## VPS18, Vacuolar protein sorting-associated protein 18 homolog in Sus scrofa

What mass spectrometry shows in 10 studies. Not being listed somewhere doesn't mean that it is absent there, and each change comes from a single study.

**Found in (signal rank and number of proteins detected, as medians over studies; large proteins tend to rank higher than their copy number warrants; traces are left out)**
  caudate nucleus [rank 1900 of 5100 (1 study)]
  proximal colon [rank 1900 of 3500 (1 study)]
  cerebral cortex [rank 2300 of 4600 (1 study)]
  cecum [rank 2100 of 3500 (1 study)]
  lung [rank 2500 of 4600 (1 study)]
  liver [rank 3100 of 5600 (1 study)]
  endometrium [rank 3000 of 5100 (1 study)]
  pancreatic ductal organoids [rank 3900 of 8300 (1 study)]
  pituitary gland [rank 3400 of 6400 (1 study)]
  anterior pituitary cells [rank 3700 of 6400 (1 study)]
  lung [rank 3800 of 6100 (1 study)]
  pancreas [rank 4400 of 6900 (1 study)]